**Felis catus CDC37 Hsp90 co-chaperone Cdc37 [A0ABI8AJE7]**

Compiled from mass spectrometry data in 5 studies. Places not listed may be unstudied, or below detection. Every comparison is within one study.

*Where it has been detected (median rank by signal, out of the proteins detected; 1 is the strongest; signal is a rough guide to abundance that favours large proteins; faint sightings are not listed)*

* oocytes	#580 of 3200 (1 study)
* renal cortex	#750 of 2600 (1 study)
* brain	#630 of 1300 (1 study)
* renal medulla	#1100 of 2400 (1 study)
* skeletal muscle	#1100 of 2100 (1 study)
* blood serum	#1100 of 1600 (1 study)